## Proteins of Pseudomonas putida KT2440 cells after one day in M9 minimal medium [1-547 of 1643]

Pseudomonas putida KT2440 is a soil bacterium and a common chassis for turning lignin-derived aromatic compounds into products. Cells were grown in M9 minimal medium as the reference condition for comparison with growth on a lignin-rich alkaline pretreatment liquor. The cell pellet was separated from the culture supernatant and its proteins were identified by shotgun LC-MS/MS.

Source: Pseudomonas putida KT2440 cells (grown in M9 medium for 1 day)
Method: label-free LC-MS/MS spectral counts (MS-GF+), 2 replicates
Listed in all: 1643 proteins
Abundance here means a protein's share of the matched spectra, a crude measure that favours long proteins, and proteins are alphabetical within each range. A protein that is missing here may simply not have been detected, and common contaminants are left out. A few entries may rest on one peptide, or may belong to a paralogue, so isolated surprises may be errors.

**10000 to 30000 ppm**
groEL, Chaperonin GroEL [Q88N55]
NP_744239.1, OmpF family protein
tufB, Elongation factor Tu-B [Q88QN7]

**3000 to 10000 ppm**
arcA, Arginine deiminase
arcB, Ornithine carbamoyltransferase, catabolic
atpA, ATP synthase subunit alpha
atpD, ATP synthase subunit beta
carB, Carbamoyl phosphate synthase large chain
clpB, Chaperone protein ClpB
dnaK, Chaperone protein DnaK
fusA, Elongation factor G 1
glyA2, Serine hydroxymethyltransferase 2
ilvC, Ketol-acid reductoisomerase (NADP(+))
katG, Catalase-peroxidase
metK, S-adenosylmethionine synthase
NP_742425.1, LysM domain/BON superfamily protein
NP_742505.1, dihydrolipoamide acetyltransferase
NP_742506.1, pyruvate dehydrogenase subunit E1
NP_742564.1, serine protein kinase PrkA
NP_742708.1, aldehyde dehydrogenase
NP_742927.1, hypothetical protein
NP_743176.1, sugar ABC transporter substrate-binding protein
NP_743180.1, porin
NP_743245.1, anti-oxidant AhpCTSA family protein
NP_743302.1, ABC transporter substrate-binding protein
NP_743818.1, dehydrogenase subunit
NP_743928.2, 30S ribosomal protein S1
NP_744156.1, hypothetical protein
NP_744230.1, NAD-glutamate dehydrogenase
NP_744488.1, bifunctional aconitate hydratase 2/2-methylisocitrate dehydratase
NP_746142.1, isocitrate dehydrogenase
NP_746164.1, oxidoreductase
NP_746302.1, succinyl-CoA synthetase subunit alpha
NP_746304.1, dihydrolipoamide dehydrogenase
NP_746305.1, dihydrolipoamide succinyltransferase
NP_746306.1, 2-oxoglutarate dehydrogenase E1
NP_746308.1, succinate dehydrogenase flavoprotein subunit
NP_746318.1, electron transfer flavoprotein subunit alpha
NP_746629.1, TolC family type I secretion outer membrane protein
NP_747109.1, poly(hydroxyalkanoate) granule-associated protein
NP_747147.1, glutamine synthetase, type I
NP_747186.1, malic enzyme
NP_747447.1, pyruvate carboxylase subunit B
NP_747481.1, copper resistance protein A
NP_747492.1, hypothetical protein
pnp, Polyribonucleotide nucleotidyltransferase
rplA, Large ribosomal subunit protein uL1
rplJ, Large ribosomal subunit protein uL10
rplL, Large ribosomal subunit protein bL12
rplY, Large ribosomal subunit protein bL25
rpoB, DNA-directed RNA polymerase subunit beta
rpoC, DNA-directed RNA polymerase subunit beta'
rpsB, Small ribosomal subunit protein uS2
sucC, Succinate--CoA ligase [ADP-forming] subunit beta
tig, Trigger factor
tsf, Elongation factor Ts

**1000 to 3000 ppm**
accA, Acetyl-coenzyme A carboxylase carboxyl transferase subunit alpha
acsA1, Acetyl-coenzyme A synthetase 1
alaS, Alanine--tRNA ligase
argB, Acetylglutamate kinase
argG, Argininosuccinate synthase
argS, Arginine--tRNA ligase
aspS, Aspartate--tRNA(Asp/Asn) ligase
atpF, ATP synthase subunit b
atpG, ATP synthase gamma chain
atpH, ATP synthase subunit delta
clpX, ATP-dependent Clp protease ATP-binding subunit ClpX
davD, Glutarate-semialdehyde dehydrogenase
efp, Elongation factor P
eno, Enolase
fabV, Enoyl-[acyl-carrier-protein] reductase [NADH]
frr, Ribosome-recycling factor
fumC, Fumarate hydratase class II
fusB, Elongation factor G 2
gatB, Aspartyl/glutamyl-tRNA(Asn/Gln) amidotransferase subunit B
glyS, Glycine--tRNA ligase beta subunit
gpmI, 2,3-bisphosphoglycerate-independent phosphoglycerate mutase
groES, Co-chaperonin GroES
grpE, Protein GrpE
guaA, GMP synthase [glutamine-hydrolyzing]
hslU, ATP-dependent protease ATPase subunit HslU
htpG, Chaperone protein HtpG
ileS, Isoleucine--tRNA ligase
ilvD, Dihydroxy-acid dehydratase
infB, Translation initiation factor IF-2
leuA, 2-isopropylmalate synthase
leuS, Leucine--tRNA ligase
lysS, Lysine--tRNA ligase
mcpQ, Methyl-accepting chemotaxis protein McpQ
mqo3, Probable malate:quinone oxidoreductase 3
murE, UDP-N-acetylmuramoyl-L-alanyl-D-glutamate--2,6-diaminopimelate ligase
ndk, Nucleoside diphosphate kinase
NP_742242.1, quinone oxidoreductase
NP_742270.1, carbonate dehydratase
NP_742282.1, metal ABC transporter substrate-binding protein
NP_742363.1, alginate regulatory protein AlgP
NP_742402.1, porin
NP_742435.1, porin
NP_742554.1, RNA polymerase sigma factor RpoD
NP_742668.1, OmpW family protein
NP_742721.1, acetyl-CoA carboxylase biotin carboxylase subunit
NP_742835.1, ABC transporter ATP-binding protein
NP_742841.1, ATP-dependent protease
NP_742914.1, lipoprotein
NP_742924.1, long-chain-fatty-acid--CoA ligase
NP_742926.1, hypothetical protein
NP_743046.1, peptide ABC transporter substrate-binding protein
NP_743058.1, Fe-S type, tartrate/fumarate subfamily hydro-lyase subunit alpha
NP_743074.1, hypothetical protein
NP_743136.1, histone family protein DNA-binding protein
NP_743146.1, cold-shock domain-contain protein
NP_743160.1, carbamate kinase
NP_743170.1, glyceraldehyde-3-phosphate dehydrogenase, type I
NP_743171.1, phosphogluconate dehydratase
NP_743179.1, sugar ABC transporter ATP-binding protein
NP_743183.1, glucose-6-phosphate 1-dehydrogenase
NP_743184.1, 6-phosphogluconolactonase
NP_743185.1, keto-hydroxyglutarate-aldolase/keto-deoxy- phosphogluconate aldolase
NP_743192.1, inosine 5'-monophosphate dehydrogenase
NP_743232.1, amino acid ABC transporter substrate-binding protein
NP_743282.1, OmpA/MotB domain-containing protein
NP_743339.1, ribonucleotide-diphosphate reductase subunit alpha
NP_743345.1, outer membrane protein H1
NP_743366.1, porin
NP_743370.1, DNA-binding stress protein
NP_743451.1, PhoH family protein
NP_743464.1, bifunctional sulfate adenylyltransferase subunit 1/adenylylsulfate kinase
NP_743477.1, ubiquinol-cytochrome c reductase, iron-sulfur subunit
NP_743479.1, ubiquinol--cytochrome c reductase, cytochrome c1
NP_743500.1, cell division protein FtsA
NP_743521.1, pyruvate kinase
NP_743525.1, transcriptional regulator MvaT, P16 subunit
NP_743588.1, protease Do
NP_743602.1, glucose dehydrogenase
NP_743629.1, threonine synthase
NP_743636.1, NADH:flavin oxidoreductase
NP_743756.1, surface antigen family outer membrane protein
NP_743816.1, hypothetical protein
NP_743923.1, DNA gyrase subunit A
NP_743926.1, bifunctional cyclohexadienyl dehydrogenase/ 3-phosphoshikimate 1-carboxyvinyltransferase
NP_743954.1, GDP-mannose 4,6-dehydratase
NP_744023.1, DEAD/DEAH box helicase
NP_744048.1, acyl-CoA dehydrogenase
NP_744060.1, Rne/Rng family ribonuclease
NP_744068.1, 3-ketoacyl-ACP reductase
NP_744140.1, aspartate-semialdehyde dehydrogenase
NP_744144.1, peptidoglycan-binding LysM
NP_744157.1, P-47-like protein
NP_744167.1, aminopeptidase
NP_744232.1, phosphoenolpyruvate synthase
NP_744261.1, aconitate hydratase
NP_744281.1, universal stress protein
NP_744298.1, glyceraldehyde-3-phosphate dehydrogenase
NP_744336.1, universal stress protein
NP_744451.1, ATP-dependent protease La
NP_744452.1, histone family protein DNA-binding protein
NP_744459.1, methyl-accepting chemotaxis sensory transducer
NP_744520.1, sulfite reductase hemoprotein subunit beta
NP_744611.1, cold shock protein CspA
NP_744792.1, universal stress protein
NP_745233.1, hypothetical protein
NP_745289.1, hypothetical protein
NP_745581.1, glyceraldehyde-3-phosphate dehydrogenase
NP_745648.1, branched-chain amino acid aminotransferase
NP_745895.1, transcriptional regulator MvaT, P16 subunit
NP_745905.1, sarcosine oxidase
NP_745908.1, pyrroline-5-carboxylate reductase
NP_745969.1, alcohol dehydrogenase
NP_746141.1, isocitrate dehydrogenase
NP_746146.1, adenylosuccinate lyase
NP_746162.1, allantoate amidohydrolase
NP_746165.1, dihydropyrimidine dehydrogenase
NP_746235.1, isocitrate lyase
NP_746242.1, NADH dehydrogenase I subunit F
NP_746292.1, 3-oxoacyl-ACP synthase
NP_746307.1, succinate dehydrogenase iron-sulfur subunit
NP_746311.1, type II citrate synthase
NP_746319.1, electron transfer flavoprotein subunit beta
NP_746492.1, flagellin FliC
NP_746559.1, hypothetical protein
NP_746680.1, cysteine synthase A
NP_746702.1, hypothetical protein
NP_746775.1, 3-hydroxyisobutyrate dehydrogenase
NP_746776.1, methylmalonate-semialdehyde dehydrogenase
NP_746789.1, acetolactate synthase 3 catalytic subunit
NP_746821.1, transcription elongation factor NusA
NP_746972.1, ABC transporter substrate-binding protein
NP_746995.1, HflK protein
NP_747063.1, fructose-1,6-bisphosphate aldolase
NP_747068.1, transketolase
NP_747125.1, amino acid ABC transporter substrate-binding protein
NP_747145.1, GTP-binding protein TypA
NP_747177.1, glutamate synthase subunit alpha
NP_747256.1, D-3-phosphoglycerate dehydrogenase
NP_747282.1, spermidine/putrescine ABC transporter substrate-binding protein
NP_747315.1, transcription termination factor Rho
NP_747335.1, nitrogen regulatory protein P-II
NP_747414.1, histone family protein DNA-binding protein
NP_747448.1, pyruvate carboxylase subunit A
NP_747480.1, copper resistance B
NP_747483.1, hypothetical protein
NP_747495.1, hypothetical protein
nuoC, NADH-quinone oxidoreductase subunit C/D
nuoG, NADH-quinone oxidoreductase subunit G
pal, Peptidoglycan-associated lipoprotein
pepA, Probable cytosol aminopeptidase
pgk, Phosphoglycerate kinase
pheT, Phenylalanine--tRNA ligase beta subunit
ppa, Inorganic pyrophosphatase
PP_4473, Aspartate kinase
PP_4981, UPF0312 protein PP_4981
proS, Proline--tRNA ligase
purA, Adenylosuccinate synthetase
purH, Bifunctional purine biosynthesis protein PurH
purL, Phosphoribosylformylglycinamidine synthase
pyrG, CTP synthase
ribH, 6,7-dimethyl-8-ribityllumazine synthase
rplB, Large ribosomal subunit protein uL2
rplC, Large ribosomal subunit protein uL3
rplD, Large ribosomal subunit protein uL4
rplE, Large ribosomal subunit protein uL5
rplF, Large ribosomal subunit protein uL6
rplI, Large ribosomal subunit protein bL9
rplK, Large ribosomal subunit protein uL11
rplM, Large ribosomal subunit protein uL13
rplN, Large ribosomal subunit protein uL14
rplO, Large ribosomal subunit protein uL15
rplP, Large ribosomal subunit protein uL16
rplQ, Large ribosomal subunit protein bL17
rplR, Large ribosomal subunit protein uL18
rplS, Large ribosomal subunit protein bL19
rplU, Large ribosomal subunit protein bL21
rplX, Large ribosomal subunit protein uL24
rpmC, Large ribosomal subunit protein uL29
rpoA, DNA-directed RNA polymerase subunit alpha
rpsC, Small ribosomal subunit protein uS3
rpsD, Small ribosomal subunit protein uS4
rpsE, Small ribosomal subunit protein uS5
rpsF, Small ribosomal subunit protein bS6
rpsG, Small ribosomal subunit protein uS7
rpsH, Small ribosomal subunit protein uS8
rpsJ, Small ribosomal subunit protein uS10
rpsK, Small ribosomal subunit protein uS11
rpsS, Small ribosomal subunit protein uS19
secA, Protein translocase subunit SecA
secB, Protein-export protein SecB
serC, Phosphoserine aminotransferase
serS, Serine--tRNA ligase
thrS, Threonine--tRNA ligase
tolB, Tol-Pal system protein TolB
trpB, Tryptophan synthase beta chain
valS, Valine--tRNA ligase

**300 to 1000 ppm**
accD, Acetyl-coenzyme A carboxylase carboxyl transferase subunit beta
acpP, Acyl carrier protein
acsA2, Acetyl-coenzyme A synthetase 2
adk, Adenylate kinase
ansB, Glutaminase-asparaginase
argC1, N-acetyl-gamma-glutamyl-phosphate reductase 1
argD, Acetylornithine aminotransferase
argH, Argininosuccinate lyase
argJ, Arginine biosynthesis bifunctional protein ArgJ
aroC, Chorismate synthase
atpC, ATP synthase epsilon chain
carA, Carbamoyl phosphate synthase small chain
cbpA, Curved DNA-binding protein
cheB1, Protein-glutamate methylesterase/protein-glutamine glutaminase of group 1 operon
cheZ, Protein phosphatase CheZ
chrR, Quinone reductase
clpP, ATP-dependent Clp protease proteolytic subunit
coaD, Phosphopantetheine adenylyltransferase
cysD, Sulfate adenylyltransferase subunit 2
dapB, 4-hydroxy-tetrahydrodipicolinate reductase
dapD, 2,3,4,5-tetrahydropyridine-2,6-dicarboxylate N-succinyltransferase
davT, 5-aminovalerate aminotransferase DavT
ddlB, D-alanine--D-alanine ligase B
der, GTPase Der
dnaN, Beta sliding clamp
fadB, Fatty acid oxidation complex subunit alpha
fbp, Fructose-1,6-bisphosphatase class 1
ftsZ, Cell division protein FtsZ
gatA, Glutamyl-tRNA(Gln) amidotransferase subunit A
gcvP2, Glycine dehydrogenase (decarboxylating) 2
glcB, Malate synthase G
glgB, 1,4-alpha-glucan branching enzyme GlgB
glmU, Bifunctional protein GlmU
glnS, Glutamine--tRNA ligase
gltX, Glutamate--tRNA ligase
greA, Transcription elongation factor GreA
gshB, Glutathione synthetase
hemE, Uroporphyrinogen decarboxylase
hemL, Glutamate-1-semialdehyde 2,1-aminomutase
hisD, Histidinol dehydrogenase
hisS, Histidine--tRNA ligase
hpf, Ribosome hibernation promoting factor
infC, Translation initiation factor IF-3
iscS, Cysteine desulfurase IscS
leuB, 3-isopropylmalate dehydrogenase
leuC, 3-isopropylmalate dehydratase large subunit
leuD, 3-isopropylmalate dehydratase small subunit
lldD, L-lactate dehydrogenase
lpxC, UDP-3-O-acyl-N-acetylglucosamine deacetylase
mcpA, Methyl-accepting chemotaxis protein McpA
mcpP, Methyl-accepting chemotaxis protein McpP
metG, Methionine--tRNA ligase
mqo1, Probable malate:quinone oxidoreductase 1
mqo2, Probable malate:quinone oxidoreductase 2
murA, UDP-N-acetylglucosamine 1-carboxyvinyltransferase
murC, UDP-N-acetylmuramate--L-alanine ligase
nadE, NH(3)-dependent NAD(+) synthetase
NP_742183.1, DNA gyrase subunit B
NP_742188.1, hypothetical protein
NP_742213.1, CzcA family cobalt/zinc/cadmium efflux transporter permease
NP_742266.1, oligopeptidase A
NP_742293.1, DNA polymerase I
NP_742297.1, DsbA family thiol:disulfide interchange protein
NP_742337.1, surface adhesion protein
NP_742354.1, LytTR family two component transcriptional regulator
NP_742357.1, uroporphyrin-III C-methyltransferase
NP_742370.1, prolyl-tRNA synthetase
NP_742371.1, hypothetical protein
NP_742372.1, hypothetical protein
NP_742395.1, cystine transporter subunit
NP_742403.1, peroxidase
NP_742449.1, amino acid ABC transporter substrate-binding protein
NP_742454.1, AsmA family protein
NP_742463.1, glycine/betaine ABC transporter substrate-binding protein
NP_742535.1, acyl-CoA dehydrogenase
NP_742581.1, ribulose-phosphate 3-epimerase
NP_742583.1, anthranilate synthase component I
NP_742594.1, histidine triad (HIT) protein
NP_742608.1, transcription antitermination protein NusG
NP_742647.1, catalase
NP_742648.1, bacterioferritin
NP_742674.1, thioredoxin
NP_742679.2, bifunctional 3,4-dihydroxy-2-butanone 4-phosphate synthase/GTP cyclohydrolase II-like protein
NP_742722.1, acetyl-CoA carboxylase biotin carboxyl carrier protein subunit
NP_742733.1, alpha-2-macroglobulin
NP_742845.1, FKBP-type peptidylprolyl isomerase
NP_742848.1, polyprenyl synthetase
NP_742872.1, isochorismatase superfamily hydrolase
NP_742880.1, GTP-dependent nucleic acid-binding protein EngD
NP_742903.1, hypothetical protein
NP_742920.1, hypothetical protein
NP_742934.1, OmpA/MotB domain-containing protein
NP_742947.1, thioredoxin reductase
NP_742966.1, TolC family type I secretion outer membrane protein
NP_742967.1, surface adhesion protein
NP_742996.1, preprotein translocase subunit SecD
NP_742999.1, inositol-phosphate phosphatase
NP_743017.1, hypothetical protein
NP_743047.1, hypothetical protein
NP_743070.1, hypothetical protein
NP_743094.2, rod shape-determining protein MreB
NP_743103.1, pmbA protein
NP_743147.1, glycine cleavage system T protein
NP_743159.1, hypothetical protein
NP_743175.1, hypothetical protein
NP_743318.1, acetolactate synthase
NP_743344.1, dienelactone hydrolase
NP_743397.1, dihydrodipicolinate synthase
NP_743398.1, lipoprotein
NP_743457.1, amino acid ABC transporter substrate-binding protein
NP_743485.1, LppC family lipoprotein
NP_743492.1, UDP-N-acetylmuramoylalanyl-D-glutamyl-2, 6-diaminopimelate--D-alanyl-D-alanyl ligase
NP_743531.1, hypothetical protein
NP_743619.1, signal recognition particle protein
NP_743628.1, homoserine dehydrogenase
NP_743639.1, gamma-aminobutyraldehyde dehydrogenase
NP_743646.1, methyl-accepting chemotaxis sensory transducer
NP_743757.1, outer membrane chaperone Skp
NP_743773.1, D-isomer specific 2-hydroxyacid dehydrogenase
NP_743795.1, oxidoreductase FAD/NAD(P)-binding domain-containing protein
NP_743813.1, (p)ppGpp synthetase I SpoT/RelA
NP_743817.1, hypothetical protein
NP_743871.1, FKBP-type peptidylprolyl isomerase
NP_743876.1, carboxyl-terminal protease
NP_743877.1, zinc-containing alcohol dehydrogenase
NP_743883.1, ABC transporter substrate-binding protein
NP_743889.1, septum site-determining protein MinD
NP_743908.1, hypothetical protein
NP_743925.1, chorismate mutase
NP_743932.1, mannose-6-phosphate isomerase
NP_743936.1, mannosyltransferase
NP_743939.1, glucose-1-phosphate thymidylyltransferase
NP_743941.1, dTDP-glucose 4,6-dehydratase
NP_744067.1, malonyl CoA-ACP transacylase
NP_744123.1, aromatic amino acid aminotransferase
NP_744150.1, amidophosphoribosyltransferase
NP_744248.1, D-alanyl-D-alanine carboxypeptidase/D-alanyl-D-alanine-endopeptidase
NP_744255.1, hypothetical protein
NP_744260.1, aerotaxis receptor Aer-2
NP_744288.1, DNA topoisomerase I
NP_744312.1, VacJ family lipoprotein
NP_744366.1, enoyl-CoA hydratase
NP_744441.1, hypothetical protein
NP_744453.1, PpiC-type peptidyl-prolyl cis-trans isomerase
NP_744471.1, outer membrane lipoprotein OprI
NP_744473.1, phospho-2-dehydro-3-deoxyheptonate aldolase
NP_744476.1, transcriptional regulator CysB
NP_744483.1, 2-methylisocitrate lyase
NP_744484.1, methylcitrate synthase
NP_744485.1, aconitate hydratase
NP_744510.1, type 1 pili usher pathway chaperone CsuC
NP_744513.1, hypothetical protein
NP_744524.1, B12-dependent methionine synthase
NP_744544.1, hypothetical protein
NP_744570.1, alkylhydroperoxidase
NP_744587.1, alkyl hydroperoxide reductase
NP_744673.1, O-acetylhomoserine aminocarboxypropyltransferase
NP_744824.1, aldehyde dehydrogenase
NP_745047.1, peptidyl-prolyl cis-trans isomerase B
NP_745072.1, saccharopine dehydrogenase
NP_745086.1, response regulator
NP_745091.1, transcriptional regulator MvaT, P16 subunit
NP_745223.1, peptidyl-prolyl cis-trans isomerase
NP_745271.1, lipopolysaccharide biosynthesis protein
NP_745279.1, glycosyl transferase family protein
NP_745375.1, acetyltransferase
NP_745377.1, heat shock protein 20
NP_745431.1, universal stress protein
NP_745569.1, ThiJ/PfpI domain-containing protein
NP_745571.1, 4-hydroxyphenylpyruvate dioxygenase
NP_745715.1, phosphoglucomutase
NP_745723.1, redoxin domain-containing protein
NP_745726.1, aromatic amino acid aminotransferase
NP_745747.1, hypothetical protein
NP_745798.1, decarboxylase
NP_745826.1, transcriptional regulator MvaT, P16 subunit
NP_745846.1, catechol 1,2-dioxygenase
NP_745884.1, beta-ketothiolase
NP_745891.1, multi-sensor hybrid histidine kinase
NP_745898.2, shikimate 5-dehydrogenase
NP_745914.1, hypothetical protein
NP_745951.1, UTP-glucose-1-phosphate uridylyltransferase
NP_746084.1, hypothetical protein
NP_746138.1, ATP-dependent Clp protease ATP-binding subunit ClpA
NP_746151.1, alpha/beta hydrolase
NP_746169.1, 6-phosphogluconate dehydrogenase
NP_746178.1, 4-alpha-glucanotransferase
NP_746180.1, hypothetical protein
NP_746181.1, glycogen debranching protein GlgX
NP_746241.1, NADH dehydrogenase subunit E
NP_746295.1, dienelactone hydrolase
NP_746320.1, electron-transferring-flavoprotein dehydrogenase
NP_746334.1, outer membrane ferripyoverdine receptor
NP_746367.1, cbb3-type cytochrome c oxidase subunit II
NP_746369.1, cytochrome c oxidase, cbb3-type subunit III
NP_746372.1, cbb3-type cytochrome c oxidase subunit II
NP_746375.1, (Fe-S)-binding protein
NP_746421.1, sulfate ABC transporter substrate-binding protein
NP_746453.1, chemotaxis protein CheA
NP_746487.1, Fis family transcriptional regulator
NP_746490.1, flagellar cap protein FliD
NP_746517.1, branched-chain alpha-keto acid dehydrogenase subunit E2
NP_746597.1, amino acid ABC transporter substrate-binding protein
NP_746616.1, nitroreductase
NP_746631.1, aerotaxis receptor
NP_746642.1, DEAD/DEAH box helicase
NP_746650.1, peptidyl-prolyl cis-trans isomerase A
NP_746760.1, ubiquinol oxidase subunit I, cyanide insensitive
NP_746768.1, gamma-glutamyltransferase
NP_746802.1, C4-type zinc finger DksA/TraR family protein
NP_746826.1, ATP-dependent metalloprotease FtsH
NP_746838.1, Fur family ferric uptake regulator
NP_746884.2, AMP nucleosidase
NP_746900.1, rare lipoprotein B
NP_746903.1, lytic murein transglycosylase
NP_746908.1, serine-type D-Ala-D-Ala carboxypeptidase
NP_746914.1, iojap family protein
NP_746984.1, ribonuclease R
NP_746994.1, HflC protein
NP_747026.1, TolC family type I secretion outer membrane protein
NP_747047.1, carbamoyltransferase
NP_747050.1, trifunctional transcriptional regulator/proline dehydrogenase/pyrroline-5-carboxylate dehydrogenase
NP_747062.1, response regulator receiver modulated diguanylate cyclase/phosphodiesterase with PAS/PAC sensor(s)
NP_747079.1, 5,10-methylenetetrahydrofolate reductase
NP_747082.1, DEAD/DEAH box helicase
NP_747101.1, dihydroorotase
NP_747105.1, poly(3-hydroxyalkanoate) polymerase 1
NP_747110.1, poly(hydroxyalkanoate) granule-associated protein
NP_747142.1, glycogen/starch/alpha-glucan phosphorylase
NP_747159.1, carboxyl-terminal protease
NP_747176.1, glutamate synthase subunit beta
NP_747196.1, pyrroline-5-carboxylate reductase
NP_747246.1, protein PtsP
NP_747280.1, spermidine/putrescine ABC transporter ATPase
NP_747307.1, secretion protein HlyD family protein
NP_747316.1, thioredoxin
NP_747368.1, cytochrome c5
NP_747379.1, aldehyde dehydrogenase
NP_747404.1, endoribonuclease
NP_747437.1, phosphoribosylaminoimidazole carboxylase catalytic subunit
NP_747439.1, aspartate ammonia-lyase
NP_747479.1, cytochrome c family protein
NP_747493.1, hypothetical protein
nuoI, NADH-quinone oxidoreductase subunit I
opgG, Glucans biosynthesis protein G
panC, Pantothenate synthetase
pedE, Quinoprotein alcohol dehydrogenase PedE
pedH, Quinoprotein alcohol dehydrogenase PedH
pgi1, Glucose-6-phosphate isomerase 1
pheS, Phenylalanine--tRNA ligase alpha subunit
ppc, Phosphoenolpyruvate carboxylase
ppk, Polyphosphate kinase
ppnP, Pyrimidine/purine nucleoside phosphorylase
PP_0396, UPF0229 protein PP_0396
PP_0591, Adenine deaminase
PP_1352, Nucleotide-binding protein PP_1352
prs, Ribose-phosphate pyrophosphokinase
purC, Phosphoribosylaminoimidazole-succinocarboxamide synthase
purD, Phosphoribosylamine--glycine ligase
purM, Phosphoribosylformylglycinamidine cyclo-ligase
purT, Formate-dependent phosphoribosylglycinamide formyltransferase
pyrB, Aspartate carbamoyltransferase catalytic subunit
pyrH, Uridylate kinase
rapA, RNA polymerase-associated protein RapA
rplT, Large ribosomal subunit protein bL20
rplV, Large ribosomal subunit protein uL22
rplW, Large ribosomal subunit protein uL23
rpmA, Large ribosomal subunit protein bL27
rpmB, Large ribosomal subunit protein bL28
rpmF, Large ribosomal subunit protein bL32
rpmG, Large ribosomal subunit protein bL33
rpsI, Small ribosomal subunit protein uS9
rpsL, Small ribosomal subunit protein uS12
rpsM, Small ribosomal subunit protein uS13
rpsN, Small ribosomal subunit protein uS14
rpsO, Small ribosomal subunit protein uS15
rpsP, Small ribosomal subunit protein bS16
rpsQ, Small ribosomal subunit protein uS17
rpsR, Small ribosomal subunit protein bS18
rpsU, Small ribosomal subunit protein bS21
sodB, Superoxide dismutase [Fe]
sthA, Soluble pyridine nucleotide transhydrogenase
surA, Chaperone SurA
tal, Transaldolase
tpiA, Triosephosphate isomerase
trpA, Tryptophan synthase alpha chain
trpS, Tryptophan--tRNA ligase
ttgA, Probable efflux pump periplasmic linker TtgA
ttgC, Probable efflux pump outer membrane protein TtgC
tufA, Elongation factor Tu-A
tyrS, Tyrosine--tRNA ligase
ubiE, Ubiquinone/menaquinone biosynthesis C-methyltransferase UbiE
upp, Uracil phosphoribosyltransferase
yidC, Membrane protein insertase YidC
zipA, Cell division protein ZipA

Chaperones, translation factors, RNA polymerase, ATP synthase and the pyruvate and 2-oxoglutarate dehydrogenase complexes lead the list, as expected for growing cells. Arginine deiminase and catabolic ornithine carbamoyltransferase of the arginine deiminase pathway are also among the most abundant proteins.